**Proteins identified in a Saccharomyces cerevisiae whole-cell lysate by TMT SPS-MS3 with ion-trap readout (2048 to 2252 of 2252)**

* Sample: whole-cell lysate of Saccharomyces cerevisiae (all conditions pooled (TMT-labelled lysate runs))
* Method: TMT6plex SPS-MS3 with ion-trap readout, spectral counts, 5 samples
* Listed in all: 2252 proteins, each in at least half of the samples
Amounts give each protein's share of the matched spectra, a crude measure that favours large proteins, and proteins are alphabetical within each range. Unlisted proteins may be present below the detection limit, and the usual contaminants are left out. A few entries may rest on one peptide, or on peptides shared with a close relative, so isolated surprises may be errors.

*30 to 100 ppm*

| gene | accession | protein |
| --- | --- | --- |
| AIM7 | Q12156 | Protein AIM7 |
| ALF1 | P53904 | Tubulin-specific chaperone B |
| ALG1 | P16661 | Chitobiosyldiphosphodolichol beta-mannosyltransferase |
| ALG2 | P43636 | Alpha-1,3/1,6-mannosyltransferase ALG2 |
| APL6 | P46682 | AP-3 complex subunit beta |
| APQ12 | P40532 | Nuclear membrane organization protein APQ12 |
| AST2 | P39945 | Protein AST2 |
| BOI2 | P39969 | BEM1-interacting protein 2 |
| BOS1 | P25385 | Protein transport protein BOS1 |
| BUD2 | P33314 | Inhibitory regulator protein BUD2/CLA2 |
| CCA1 | P21269 | CCA tRNA nucleotidyltransferase, mitochondrial |
| CCC1 | P47818 | Protein CCC1 |
| CDC34 | P14682 | Ubiquitin-conjugating enzyme E2-34 kDa |
| CDD1 | Q06549 | Cytidine deaminase |
| CGR1 | P53188 | rRNA-processing protein CGR1 |
| CIS3 | P47001 | Cell wall mannoprotein CIS3 |
| CKB2 | P38930 | Casein kinase II subunit beta' |
| COA1 | P40452 | Cytochrome c oxidase assembly factor 1 |
| COG4 | Q06096 | Conserved oligomeric Golgi complex subunit 4 |
| COS4/COS8/COS5/… | P43542 | Protein COS4 |
| COX4 | P04037 | Cytochrome c oxidase subunit 4, mitochondrial |
| CPA1 | P07258 | Carbamoyl phosphate synthase arginine-specific small chain |
| CSE2 | P33308 | Mediator of RNA polymerase II transcription subunit 9 |
| CST26 | P38226 | 2-acyl-1-lysophosphatidylinositol acyltransferase |
| CTK1 | Q03957 | CTD kinase subunit alpha |
| DCS2 | Q12123 | Inactive diphosphatase DCS2 |
| DIM1 | P41819 | Dimethyladenosine transferase |
| DLD2 | P46681 | D-2-hydroxyglutarate--pyruvate transhydrogenase DLD2 |
| DOT6 | P40059 | Transcriptional regulatory protein DOT6 |
| DPB4 | Q04603 | DNA polymerase epsilon subunit D |
| DSE4 | P53753 | Glucan endo-1,3-beta-D-glucosidase 1 |
| EDC3 | P39998 | Enhancer of mRNA-decapping protein 3 |
| EGO2 | Q3E830 | Protein EGO2 |
| ELO1 | P39540 | Fatty acid elongase 1 |
| ERG24 | P32462 | Delta(14)-sterol reductase ERG24 |
| ERP4 | Q12450 | Protein ERP4 |
| ESP1 | Q03018 | Separin |
| EXO84 | P38261 | Exocyst complex component EXO84 |
| FET5 | P43561 | Iron transport multicopper oxidase FET5 |
| FLC3 | P53121 | Putative flavin carrier protein 3 |
| FMP27 | Q06179 | Protein FMP27, mitochondrial |
| FTH1 | P38310 | Iron transporter FTH1 |
| GAA1 | P39012 | GPI transamidase component GAA1 |
| GIS4 | Q04233 | Protein GIS4 |
| GNA1 | P43577 | Glucosamine 6-phosphate N-acetyltransferase |
| GOS1 | P38736 | Golgi SNAP receptor complex member 1 |
| GPC1 | P48236 | Glycerophosphocholine acyltransferase 1 |
| GRX5 | Q02784 | Monothiol glutaredoxin-5, mitochondrial |
| GYL1 | Q04322 | Probable GTPase-activating protein GYL1 |
| HEM3 | P28789 | Porphobilinogen deaminase |
| HER1 | Q12276 | HMG2-induced ER-remodeling protein 1 |
| HPA3 | P39979 | D-amino-acid N-acetyltransferase HPA3 |
| HSL1 | P34244 | Probable serine/threonine-protein kinase HSL1 |
| HSM3 | P38348 | DNA mismatch repair protein HSM3 |
| IMP3 | P32899 | U3 small nucleolar ribonucleoprotein protein IMP3 |
| IRR1 | P40541 | Cohesin subunit SCC3 |
| KRE29 | P40026 | DNA repair protein KRE29 |
| LAC1 | P28496 | Ceramide synthase LAC1 |
| LMO1 | Q07799 | ELMO family protein LMO1 |
| LRP1 | P38801 | Exosome complex protein LRP1 |
| LTV1 | P34078 | Protein LTV1 |
| MCX1 | P38323 | ATP-dependent clpX-like chaperone, mitochondrial |
| MDM32 | Q12171 | Mitochondrial distribution and morphology protein 32 |
| MED1 | Q12321 | Mediator of RNA polymerase II transcription subunit 1 |
| MET18 | P40469 | DNA repair/transcription protein MET18/MMS19 |
| MFT1 | P33441 | THO complex subunit MFT1 |
| MNT3 | P40549 | Alpha-1,3-mannosyltransferase MNT3 |
| MPD1 | Q12404 | Protein disulfide-isomerase MPD1 |
| MPM1 | P40364 | Mitochondrial peculiar membrane protein 1 |
| MRP10 | O75012 | Small ribosomal subunit protein mS37 |
| MRP7 | P12687 | Large ribosomal subunit protein bL27m |
| MRPL16 | P38064 | Large ribosomal subunit protein uL16m |
| MRPL24 | P36525 | Large ribosomal subunit protein bL28m |
| MRPL4 | P36517 | Large ribosomal subunit protein uL29m |
| MRPS28 | P21771 | Small ribosomal subunit protein uS15m |
| MSC6 | Q08818 | Meiotic sister-chromatid recombination protein 6, mitochondrial |
| MTG1 | Q03151 | Mitochondrial GTPase 1 |
| MYO1 | P08964 | Myosin-1 |
| MYO4 | P32492 | Myosin-4 |
| NAM9 | P27929 | Small ribosomal subunit protein uS4m |
| NBA1 | Q08229 | Protein NBA1 |
| NBP35 | P52920 | Cytosolic Fe-S cluster assembly factor NBP35 |
| NEO1 | P40527 | Phospholipid-transporting ATPase NEO1 |
| NGG1 | P32494 | SAGA complex subunit NGG1 |
| NOP19 | P53317 | Nucleolar protein 19 |
| NOP53 | Q12080 | Ribosome biogenesis protein NOP53 |
| NTE1 | Q04958 | Lysophospholipase NTE1 |
| NUP100 | Q02629 | Nucleoporin NUP100/NSP100 |
| NUT2 | Q06213 | Mediator of RNA polymerase II transcription subunit 10 |
| NVJ1 | P38881 | Nucleus-vacuole junction protein 1 |
| OPI10 | Q08202 | Protein OPI10 |
| ORM1/ORM2 | P53224 | Protein ORM1 |
| OSH3 | P38713 | Oxysterol-binding protein homolog 3 |
| PDS5 | Q04264 | Sister chromatid cohesion protein PDS5 |
| PEP5 | P12868 | E3 ubiquitin-protein ligase PEP5 |
| PET123 | P17558 | Small ribosomal subunit protein mS26 |
| PEX1 | P24004 | Peroxisomal ATPase PEX1 |
| PEX25 | Q02969 | Peroxisomal membrane protein PEX25 |
| PHA2 | P32452 | Probable prephenate dehydratase |
| PIB2 | P53191 | Glutamine sensor PIB2 |
| PIK1 | P39104 | Phosphatidylinositol 4-kinase PIK1 |
| PLP1 | Q04004 | Phosducin-like protein 1 |
| PMT3 | P47190 | Dolichyl-phosphate-mannose--protein mannosyltransferase 3 |
| PMT7 | Q06644 | Probable dolichyl-phosphate-mannose--protein mannosyltransferase 7 |
| PNP1 | Q05788 | Purine nucleoside phosphorylase |
| POP4 | P38336 | RNases MRP/P 32.9 kDa subunit |
| PPM1 | Q04081 | Leucine carboxyl methyltransferase 1 |
| PRP11 | Q07350 | Pre-mRNA-splicing factor PRP11 |
| PRP21 | P32524 | Pre-mRNA-splicing factor PRP21 |
| PRP9 | P19736 | Pre-mRNA-splicing factor PRP9 |
| PRS2 | P38620 | Ribose-phosphate pyrophosphokinase 2 |
| PSR1 | Q07800 | Phosphatase PSR1 |
| RAD2 | P07276 | DNA repair protein RAD2 |
| RAD51 | P25454 | DNA repair protein RAD51 |
| RAM1 | P22007 | Protein farnesyltransferase subunit beta |
| RAM2 | P29703 | Protein farnesyltransferase/geranylgeranyltransferase type-1 subunit alpha |
| RCL1 | Q08096 | rRNA processing protein RCL1 |
| RFA3 | P26755 | Replication factor A protein 3 |
| RFC4 | P40339 | Replication factor C subunit 4 |
| RGI1 | P40043 | Respiratory growth induced protein 1 |
| RHO2 | P06781 | GTP-binding protein RHO2 |
| RIB5 | P38145 | Riboflavin synthase |
| RKM1 | Q08961 | Ribosomal lysine N-methyltransferase 1 |
| ROY1 | Q04847 | Non-SCF-type F-box protein ROY1 |
| RPC17 | P47076 | DNA-directed RNA polymerase III subunit RPC9 |
| RPC37 | P36121 | DNA-directed RNA polymerase III subunit RPC5 |
| RPN14 | P53196 | 26S proteasome regulatory subunit RPN14 |
| RPO31 | P04051 | DNA-directed RNA polymerase III subunit RPC1 |
| RPO41 | P13433 | DNA-directed RNA polymerase, mitochondrial |
| RRF1 | P38771 | Ribosome-recycling factor, mitochondrial |
| RRP17 | Q04031 | Ribosomal RNA-processing protein 17 |
| RRP36 | Q12481 | rRNA biogenesis protein RRP36 |
| RSM23 | Q01163 | Small ribosomal subunit protein mS29 |
| RSM7 | P47150 | Small ribosomal subunit protein uS7m |
| RTS2 | P40962 | Zinc finger protein RTS2 |
| RTT102 | P53330 | Regulator of Ty1 transposition protein 102 |
| SAM50 | P53969 | Sorting assembly machinery 50 kDa subunit |
| SAP30 | P38429 | Transcriptional regulatory protein SAP30 |
| SDH4 | P37298 | Succinate dehydrogenase [ubiquinone] cytochrome b small subunit, mitochondrial |
| SDS23 | P53172 | Protein SDS23 |
| SDS3 | P40505 | Transcriptional regulatory protein SDS3 |
| SEC10 | Q06245 | Exocyst complex component SEC10 |
| SET2 | P46995 | Histone-lysine N-methyltransferase, H3 lysine-36 specific |
| SET3 | P36124 | SET domain-containing protein 3 |
| SIP1 | P32578 | SNF1 protein kinase subunit beta-1 |
| SKG3 | Q06315 | Protein SKG3 |
| SLX9 | P53251 | Ribosome biogenesis protein SLX9 |
| SMC3 | P47037 | Structural maintenance of chromosomes protein 3 |
| SNA3 | P14359 | Protein SNA3 |
| SNF5 | P18480 | SWI/SNF chromatin-remodeling complex subunit SNF5 |
| SNX3 | Q08826 | Sorting nexin-3 |
| SPC1 | P46965 | Signal peptidase complex subunit 1 |
| SPC3 | Q12133 | Signal peptidase complex subunit 3 |
| SPT3 | P06844 | SAGA complex subunit SPT3 |
| SRB4 | P32569 | Mediator of RNA polymerase II transcription subunit 17 |
| SRO77 | P38163 | Lethal(2) giant larvae protein homolog SRO77 |
| STB3 | Q12427 | Protein STB3 |
| TCD1 | P38756 | tRNA threonylcarbamoyladenosine dehydratase 1 |
| TCD2 | P36101 | tRNA threonylcarbamoyladenosine dehydratase 2 |
| TEL2 | P53038 | Telomere length regulation protein TEL2 |
| TGS1 | Q12052 | Trimethylguanosine synthase |
| TIM23 | P32897 | Mitochondrial import inner membrane translocase subunit TIM23 |
| TIP20 | P33891 | Protein transport protein TIP20 |
| TKL2 | P33315 | Transketolase 2 |
| TMN2 | Q04562 | Transmembrane 9 superfamily member 2 |
| TMT1 | P32643 | Trans-aconitate 3-methyltransferase |
| TOA2 | P32774 | Transcription initiation factor IIA subunit 2 |
| TRM10 | Q12400 | tRNA (guanine(9)-N1)-methyltransferase |
| TRM7 | P38238 | tRNA (cytidine(32)/guanosine(34)-2'-O)-methyltransferase |
| TRP4 | P07285 | Anthranilate phosphoribosyltransferase |
| TY1A-DR6/TY1A-ER1/TY1A-GR1/… | P0CX70 | Transposon Ty1-DR6 Gag polyprotein |
| TYW3 | P53177 | tRNA wybutosine-synthesizing protein 3 |
| UBX4 | P54730 | UBX domain-containing protein 4 |
| UBX5 | Q06682 | UBX domain-containing protein 5 |
| UGA2 | P38067 | Succinate-semialdehyde dehydrogenase [NADP(+)] |
| URH1 | Q04179 | Uridine nucleosidase |
| USA1 | Q03714 | U1 SNP1-associating protein 1 |
| USE1 | P53146 | Protein transport protein USE1 |
| VID24 | P38263 | GID complex substrate-recognition subunit 4 |
| VMA21 | P41806 | Vacuolar ATPase assembly integral membrane protein VMA21 |
| VPS24 | P36095 | Vacuolar protein-sorting-associated protein 24 |
| VPS30 | Q02948 | Vacuolar protein sorting-associated protein 30 |
| VPS34 | P22543 | Phosphatidylinositol 3-kinase VPS34 |
| YCR016W | P25617 | Uncharacterized protein YCR016W |
| YCR051W | P25631 | Ankyrin repeat-containing protein YCR051W |
| YCR102C/YLR460C | P25608 | Uncharacterized protein YCR102C |
| YDR262W | Q12331 | FAS1 domain-containing protein YDR262W |
| YER034W | P40022 | Uncharacterized protein YER034W |
| YIR035C | P40579 | Uncharacterized oxidoreductase YIR035C |
| YJL193W | P39542 | Uncharacterized transporter YJL193W |
| YKL063C | P35725 | Uncharacterized protein YKL063C |
| YKL075C | P36083 | Uncharacterized protein YKL075C |
| YKL100C | P34248 | Probable intramembrane protease YKL100C |
| YLR361C-A | Q3E795 | Uncharacterized protein YLR361C-A |
| YLR419W | Q06698 | Putative ATP-dependent RNA helicase YLR419W |
| YMR124W | P39523 | Uncharacterized protein YMR124W |
| YND1 | P40009 | Golgi apyrase |
| YNL108C | P53929 | Uncharacterized protein YNL108C |
| YOR022C | Q12204 | Probable phospholipase YOR022C, mitochondrial |
| YOR1 | P53049 | Oligomycin resistance ATP-dependent permease YOR1 |
| YPK3 | P38070 | Serine/threonine-protein kinase YPK3 |
| YPR063C | Q12160 | Uncharacterized protein YPR063C |
| YPR089W | O13585 | Dilute domain-containing protein YPR089W |
| YUH1 | P35127 | Ubiquitin carboxyl-terminal hydrolase YUH1 |
| ZRC1 | P20107 | Vacuolar zinc transporter ZRC1 |